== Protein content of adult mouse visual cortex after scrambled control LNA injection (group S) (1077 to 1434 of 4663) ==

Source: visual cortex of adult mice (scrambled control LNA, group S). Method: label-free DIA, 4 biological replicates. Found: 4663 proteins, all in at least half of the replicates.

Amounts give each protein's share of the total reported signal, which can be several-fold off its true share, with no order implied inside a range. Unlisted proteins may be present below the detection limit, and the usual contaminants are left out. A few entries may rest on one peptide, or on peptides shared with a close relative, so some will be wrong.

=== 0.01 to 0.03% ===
gene	protein
Abhd12	Lysophosphatidylserine lipase ABHD12
Abi1	Abl interactor 1
Ablim2	Actin-binding LIM protein 2
Abr	Active breakpoint cluster region-related protein
Acaa1a	3-ketoacyl-CoA thiolase A, peroxisomal
Acaa2	3-ketoacyl-CoA thiolase, mitochondrial
Acad9	Complex I assembly factor ACAD9, mitochondrial
Acot1	Acyl-coenzyme A thioesterase 1
Acot9	Acyl-coenzyme A thioesterase 9, mitochondrial
Acsbg1	Long-chain-fatty-acid--CoA ligase ACSBG1
Acsl6	Long-chain-fatty-acid--CoA ligase 6
Adam23	Disintegrin and metalloproteinase domain-containing protein 23
Adgrl1	Adhesion G protein-coupled receptor L1
Adss1	Adenylosuccinate synthetase isozyme 1
Adss2	Adenylosuccinate synthetase isozyme 2
Afg3l2	Mitochondrial inner membrane m-AAA protease component AFG3L2
Agap2	Arf-GAP with GTPase, ANK repeat and PH domain-containing protein 2
Ago2	Protein argonaute-2
Ahsa1	Activator of 90 kDa heat shock protein ATPase homolog 1
Ahsa2	Activator of 90 kDa heat shock protein ATPase homolog 2
Aifm1	Apoptosis-inducing factor 1, mitochondrial
Ak3	GTP:AMP phosphotransferase AK3, mitochondrial
Ak4	Adenylate kinase 4, mitochondrial
Ak5	Adenylate kinase isoenzyme 5
Akr7a2	Aflatoxin B1 aldehyde reductase member 2
Alad	Delta-aminolevulinic acid dehydratase
Alcam	CD166 antigen
Alms1	Centrosome-associated protein ALMS1
Ank3	Ankyrin-3
Ankar	Ankyrin and armadillo repeat-containing protein
Anks1b	Ankyrin repeat and sterile alpha motif domain-containing protein 1B
Anxa8	Annexin A8
Ap1m1	AP-1 complex subunit mu-1
Ap3m2	AP-3 complex subunit mu-2
App	Amyloid-beta precursor protein
Arf4	ADP-ribosylation factor 4
Arf5	ADP-ribosylation factor 5
Arf6	ADP-ribosylation factor 6
Arl3	ADP-ribosylation factor-like protein 3
Arl6ip5	PRA1 family protein 3
Arl8a	ADP-ribosylation factor-like protein 8A
Arpp19	cAMP-regulated phosphoprotein 19
Ass1	Argininosuccinate synthase
Atp8a1	Phospholipid-transporting ATPase IA
Atp9a	Probable phospholipid-transporting ATPase IIA
Banf1	Barrier-to-autointegration factor
Bcat1	Branched-chain-amino-acid aminotransferase, cytosolic
Blvra	Biliverdin reductase A
Bphl	Serine hydrolase BPHL
Btf3l4	Transcription factor BTF3 homolog 4
C1qc	Complement C1q subcomponent subunit C
Cab39	Calcium-binding protein 39
Capn2	Calpain-2 catalytic subunit
Caprin1	Caprin-1
Cask	Peripheral plasma membrane protein CASK
Cbx5	Chromobox protein homolog 5
Ccdc177	Coiled-coil domain-containing protein 177
Cd200	OX-2 membrane glycoprotein
Cd81	CD81 antigen
Cdipt	CDP-diacylglycerol--inositol 3-phosphatidyltransferase
Cds2	Phosphatidate cytidylyltransferase 2
Celf2	CUGBP Elav-like family member 2
Cenpv	Centromere protein V
Chmp1b1/Chmp1b2	Charged multivesicular body protein 1B1
Chrm1	Muscarinic acetylcholine receptor M1
Cmas	N-acylneuraminate cytidylyltransferase
Cnksr2	Connector enhancer of kinase suppressor of ras 2
Cntnap1	Contactin-associated protein 1
Col4a2	Collagen alpha-2(IV) chain
Cops2	COP9 signalosome complex subunit 2
Cops4	COP9 signalosome complex subunit 4
Coq5	2-methoxy-6-polyprenyl-1,4-benzoquinol methylase, mitochondrial
Coro1b	Coronin-1B
Cplx1	Complexin-1
Cse1l	Exportin-2
Csnk2b	Casein kinase II subunit beta
Cspg5	Chondroitin sulfate proteoglycan 5
Cstb	Cystatin-B
Ctnna1	Catenin alpha-1
Ctnnd1	Catenin delta-1
Cul2	Cullin-2
Cyb5a	Cytochrome b5
Cyth2	Cytohesin-2
Dab2ip	Disabled homolog 2-interacting protein
Dctn3	Dynactin subunit 3
Ddah2	Putative hydrolase DDAH2
Ddost	Dolichyl-diphosphooligosaccharide--protein glycosyltransferase 48 kDa subunit
Ddx1	ATP-dependent RNA helicase DDX1
Ddx5	Probable ATP-dependent RNA helicase DDX5
Decr1	2,4-dienoyl-CoA reductase [(3E)-enoyl-CoA-producing], mitochondrial
Dgkb	Diacylglycerol kinase beta
Dhrs1	Dehydrogenase/reductase SDR family member 1
Dhx9	ATP-dependent RNA helicase A
Dip2b	Disco-interacting protein 2 homolog B
Dlg3	Disks large homolog 3
Dnaja2	DnaJ homolog subfamily A member 2
Dnpep	Aspartyl aminopeptidase
Dst	Dystonin
Dtna	Dystrobrevin alpha
Dusp3	Dual specificity protein phosphatase 3
Dync1li2	Cytoplasmic dynein 1 light intermediate chain 2
Eci1	Enoyl-CoA delta isomerase 1, mitochondrial
Ehd1	EH domain-containing protein 1
Elavl1	ELAV-like protein 1
Elavl2	ELAV-like protein 2
Endod1	Endonuclease domain-containing 1 protein
Epb41l2	Band 4.1-like protein 2
Epha4	Ephrin type-A receptor 4
Eprs1	Bifunctional glutamate/proline--tRNA ligase
Eps15l1	Epidermal growth factor receptor substrate 15-like 1
Erc2	ERC protein 2
Ergic1	Endoplasmic reticulum-Golgi intermediate compartment protein 1
Etfdh	Electron transfer flavoprotein-ubiquinone oxidoreductase, mitochondrial
Ewsr1	RNA-binding protein EWS
Ezr	Ezrin
Fam234b	Protein FAM234B
Farp1	FERM, ARHGEF and pleckstrin domain-containing protein 1
Fbxl16	F-box/LRR-repeat protein 16
Ferry3	FERRY endosomal RAB5 effector complex subunit 3
Fis1	Mitochondrial fission 1 protein
Ftl1	Ferritin light chain 1
Fubp1	Far upstream element-binding protein 1
Fxyd6	FXYD domain-containing ion transport regulator 6
G3bp2	Ras GTPase-activating protein-binding protein 2
Gabarapl1	Gamma-aminobutyric acid receptor-associated protein-like 1
Gabarapl2	Gamma-aminobutyric acid receptor-associated protein-like 2
Gabrg2	Gamma-aminobutyric acid receptor subunit gamma-2
Gdap1	Ganglioside-induced differentiation-associated protein 1
Gdap1l1	Ganglioside-induced differentiation-associated protein 1-like 1
Git1	ARF GTPase-activating protein GIT1
Gja1	Gap junction alpha-1 protein
Gk	Glycerol kinase
Glrx3	Glutaredoxin-3
Glrx5	Glutaredoxin-related protein 5, mitochondrial
Gna13	Guanine nucleotide-binding protein subunit alpha-13
Gpc1	Glypican-1
Gpr37l1	G-protein coupled receptor 37-like 1
Grm7	Metabotropic glutamate receptor 7
Gsk3b	Glycogen synthase kinase-3 beta
Gsto1	Glutathione S-transferase omega-1
Gucy1b1	Guanylate cyclase soluble subunit beta-1
H2ac21	Histone H2A type 2-B
H2bc21	Histone H2B type 2-E
Hacd3	Very-long-chain (3R)-3-hydroxyacyl-CoA dehydratase 3
Hadha	Trifunctional enzyme subunit alpha, mitochondrial
Hagh	Hydroxyacylglutathione hydrolase, mitochondrial
Hdac2	Histone deacetylase 2
Hibch	3-hydroxyisobutyryl-CoA hydrolase, mitochondrial
Hint2	Adenosine 5'-monophosphoramidase HINT2
Hip1r	Huntingtin-interacting protein 1-related protein
Hmg20a	High mobility group protein 20A
Hnrnpa0	Heterogeneous nuclear ribonucleoprotein A0
Hnrnph2	Heterogeneous nuclear ribonucleoprotein H2
Hsbp1	Heat shock factor-binding protein 1
Hsd17b4	Peroxisomal multifunctional enzyme type 2
Hsdl1	Inactive hydroxysteroid dehydrogenase-like protein 1
Hspa2	Heat shock-related 70 kDa protein 2
Ilf2	Interleukin enhancer-binding factor 2
Ipo5	Importin-5
Itpa	Inosine triphosphate pyrophosphatase
Jam3	Junctional adhesion molecule C
Kcna1	Potassium voltage-gated channel subfamily A member 1
Khdrbs1	KH domain-containing, RNA-binding, signal transduction-associated protein 1
Kiaa0513	Uncharacterized protein KIAA0513
Kif5b	Kinesin-1 heavy chain
Kif5c	Kinesin heavy chain isoform 5C
Klc2	Kinesin light chain 2
Kpnb1	Importin subunit beta-1
Lmnb2	Lamin-B2
Lonp1	Lon protease homolog, mitochondrial
Lrpprc	Leucine-rich PPR motif-containing protein, mitochondrial
Lrrc57	Leucine-rich repeat-containing protein 57
Lrrc59	Leucine-rich repeat-containing protein 59
Lypla1	Acyl-protein thioesterase 1
Madd	MAP kinase-activating death domain protein
Magi2	Membrane-associated guanylate kinase, WW and PDZ domain-containing protein 2
Maob	Amine oxidase [flavin-containing] B
Map1lc3a	Microtubule-associated protein 1 light chain 3 alpha
Map7d1	MAP7 domain-containing protein 1
Mapk10	Mitogen-activated protein kinase 10
Mapk3	Mitogen-activated protein kinase 3
Mapre1	Microtubule-associated protein RP/EB family member 1
Mapre2	Microtubule-associated protein RP/EB family member 2
Mat2a	S-adenosylmethionine synthase isoform type-2
Mgll	Monoglyceride lipase
Mical3	[F-actin]-monooxygenase MICAL3
Mink1	Misshapen-like kinase 1
Mlf2	Myeloid leukemia factor 2
Mpc1	Mitochondrial pyruvate carrier 1
Mrpl12	Large ribosomal subunit protein bL12m
Mtatp8	ATP synthase F(0) complex subunit 8
Mthfd1	C-1-tetrahydrofolate synthase, cytoplasmic
Mtnd4	NADH-ubiquinone oxidoreductase chain 4
Mtnd5	NADH-ubiquinone oxidoreductase chain 5
Nae1	NEDD8-activating enzyme E1 regulatory subunit
Nars1	Asparagine--tRNA ligase, cytoplasmic
Naxd	ATP-dependent (S)-NAD(P)H-hydrate dehydratase
Nbea	Neurobeachin
Nckipsd	NCK-interacting protein with SH3 domain
Ndufs5	NADH dehydrogenase [ubiquinone] iron-sulfur protein 5
Nktr	NK-tumor recognition protein
Nlgn3	Neuroligin-3
Nlgn4l	Neuroligin 4-like
Nono	Non-POU domain-containing octamer-binding protein
Npc1	NPC intracellular cholesterol transporter 1
Nploc4	Nuclear protein localization protein 4 homolog
Nptxr	Neuronal pentraxin receptor
Nrn1	Neuritin
Nt5c	5'(3')-deoxyribonucleotidase, cytosolic type
Nt5dc3	5'-nucleotidase domain-containing protein 3
Ntrk2	BDNF/NT-3 growth factors receptor
Nub1	NEDD8 ultimate buster 1
Ogt	UDP-N-acetylglucosamine--peptide N-acetylglucosaminyltransferase 110 kDa subunit
P01878	Ig alpha chain C region
Pccb	Propionyl-CoA carboxylase beta chain, mitochondrial
Pclo	Protein piccolo
Pcyox1	Prenylcysteine oxidase 1
Pdcd10	Programmed cell death protein 10
Pdcd6	Programmed cell death protein 6
Pdia4	Protein disulfide-isomerase A4
Pex5l	PEX5-related protein
Pfdn2	Prefoldin subunit 2
Pgd	6-phosphogluconate dehydrogenase, decarboxylating
Pgls	6-phosphogluconolactonase
Phaf1	Phagosome assembly factor 1
Picalm	Phosphatidylinositol-binding clathrin assembly protein
Pip4k2b	Phosphatidylinositol 5-phosphate 4-kinase type-2 beta
Pitpnc1	Cytoplasmic phosphatidylinositol transfer protein 1
Pitpnm2	Membrane-associated phosphatidylinositol transfer protein 2
Pkp4	Plakophilin-4
Pllp	Plasmolipin
Plppr4	Phospholipid phosphatase-related protein type 4
Pls3	Plastin-3
Pnpt1	Polyribonucleotide nucleotidyltransferase 1, mitochondrial
Ppm1e	Protein phosphatase 1E
Ppp1cb	Serine/threonine-protein phosphatase PP1-beta catalytic subunit
Ppp1r2	Protein phosphatase inhibitor 2
Praf2	PRA1 family protein 2
Prkca	Protein kinase C alpha type
Prkce	Protein kinase C epsilon type
Prmt1	Protein arginine N-methyltransferase 1
Prps1	Ribose-phosphate pyrophosphokinase 1
Psip1	PC4 and SFRS1-interacting protein
Psma2	Proteasome subunit alpha type-2
Psmb7	Proteasome subunit beta type-7
Psmc5	26S proteasome regulatory subunit 8
Psmc6	26S proteasome regulatory subunit 10B
Psmd11	26S proteasome non-ATPase regulatory subunit 11
Psmd14	26S proteasome non-ATPase regulatory subunit 14
Psmd2	26S proteasome non-ATPase regulatory subunit 2
Psmd3	26S proteasome non-ATPase regulatory subunit 3
Psmd4	26S proteasome non-ATPase regulatory subunit 4
Psme1	Proteasome activator complex subunit 1
Psme3	Proteasome activator complex subunit 3
Ptbp2	Polypyrimidine tract-binding protein 2
Ptgds	Prostaglandin-H2 D-isomerase
Ptma	Prothymosin alpha
Ptprd	Receptor-type tyrosine-protein phosphatase delta
Pvalb	Parvalbumin alpha
Rab1b	Ras-related protein Rab-1B
Rab6a	Ras-related protein Rab-6A
Rap1gap2	Rap1 GTPase-activating protein 2
Rap2b	Ras-related protein Rap-2b
Rapgef4	Rap guanine nucleotide exchange factor 4
Rasal1	RasGAP-activating-like protein 1
Rbbp9	Serine hydrolase RBBP9
Rhog	Rho-related GTP-binding protein RhoG
Rims1	Regulating synaptic membrane exocytosis protein 1
Rnpep	Aminopeptidase B
Rock2	Rho-associated protein kinase 2
Rpl10a	Large ribosomal subunit protein uL1
Rpl18a	Large ribosomal subunit protein eL20
Rpl21	Large ribosomal subunit protein eL21
Rpl23	Large ribosomal subunit protein uL14
Rpl28	Large ribosomal subunit protein eL28
Rpl32	Large ribosomal subunit protein eL32
Rpl34	Large ribosomal subunit protein eL34
Rpl36	Large ribosomal subunit protein eL36
Rpl5	Large ribosomal subunit protein uL18
Rpn1	Dolichyl-diphosphooligosaccharide--protein glycosyltransferase subunit 1
Rps11	Small ribosomal subunit protein uS17
Rps12	Small ribosomal subunit protein eS12
Rps21	Small ribosomal subunit protein eS21
Rps26	Small ribosomal subunit protein eS26
Rps27l	Small ribosomal subunit protein eS27-like
RTRAF	RNA transcription, translation and transport factor protein
Ryr2	Ryanodine receptor 2
S100a1	Protein S100-A1
S100a11	Protein S100-A11
S100a13	Protein S100-A13
Sag	S-arrestin
Scn2b	Sodium channel regulatory subunit beta-2
Scp2	Sterol carrier protein 2
Sec61g	Protein transport protein Sec61 subunit gamma
Septin4	Septin-4
Serpina1a	Alpha-1-antitrypsin 1-1
Sgta	Small glutamine-rich tetratricopeptide repeat-containing protein alpha
Sgtb	Small glutamine-rich tetratricopeptide repeat-containing protein beta
Sh3bgrl3	SH3 domain-binding glutamic acid-rich-like protein 3
Shank2	SH3 and multiple ankyrin repeat domains protein 2
Slc44a1	Choline transporter-like protein 1
Slc8a1	Sodium/calcium exchanger 1
Slmap	Sarcolemmal membrane-associated protein
Smap1	Stromal membrane-associated protein 1
Smg1	Serine/threonine-protein kinase SMG1
Snap47	Synaptosomal-associated protein 47
Snrpb	Small nuclear ribonucleoprotein-associated protein B
Snrpd2	Small nuclear ribonucleoprotein Sm D2
Snx1	Sorting nexin-1
Sorbs2	Sorbin and SH3 domain-containing protein 2
Spr	Sepiapterin reductase
Src	Proto-oncogene tyrosine-protein kinase Src
Stub1	E3 ubiquitin-protein ligase CHIP
Stx12	Syntaxin-12
Stx6	Syntaxin-6
Stx7	Syntaxin-7
Sub1	Activated RNA polymerase II transcriptional coactivator p15
Sugt1	Protein SGT1 homolog
Syt7	Synaptotagmin-7
Tars1	Threonine--tRNA ligase 1, cytoplasmic
Tbc1d10b	TBC1 domain family member 10B
Tbcb	Tubulin-folding cofactor B
Tceal3	Transcription elongation factor A protein-like 3
Them4	Acyl-coenzyme A thioesterase THEM4
Tmem109	Voltage-gated monoatomic cation channel TMEM109
Tmx2	Thioredoxin-related transmembrane protein 2
Tmx4	Thioredoxin-related transmembrane protein 4
Tomm20	Mitochondrial import receptor subunit TOM20 homolog
Tpd52	Tumor protein D52
Tppp3	Tubulin polymerization-promoting protein family member 3
Tsc22d3	TSC22 domain family protein 3
Tsn	Translin
Tspan7	Tetraspanin-7
Tsr2	Pre-rRNA-processing protein TSR2 homolog
Twf2	Twinfilin-2
Txn	Thioredoxin
Txndc17	Thioredoxin domain-containing protein 17
Txnl1	Thioredoxin-like protein 1
U2af2	Splicing factor U2AF 65 kDa subunit
Ube2d3/Ube2d2	Ubiquitin-conjugating enzyme E2 D3
Ube2k	Ubiquitin-conjugating enzyme E2 K
Ube2l3	Ubiquitin-conjugating enzyme E2 L3
Ube2m	NEDD8-conjugating enzyme Ubc12
Ubxn1	UBX domain-containing protein 1
Ugp2	UTP--glucose-1-phosphate uridylyltransferase
Uso1	General vesicular transport factor p115
Vapb	Vesicle-associated membrane protein-associated protein B
Vat1	Synaptic vesicle membrane protein VAT-1 homolog
Vcan	Versican core protein
Vcl	Vinculin
Vma21	Vacuolar ATPase assembly integral membrane protein Vma21
Vps26a	Vacuolar protein sorting-associated protein 26A
Vps26b	Vacuolar protein sorting-associated protein 26B
Vps29	Vacuolar protein sorting-associated protein 29
Vps45	Vacuolar protein sorting-associated protein 45
Xpnpep1	Xaa-Pro aminopeptidase 1
Yars1	Tyrosine--tRNA ligase, cytoplasmic
Zc2hc1a	Zinc finger C2HC domain-containing protein 1A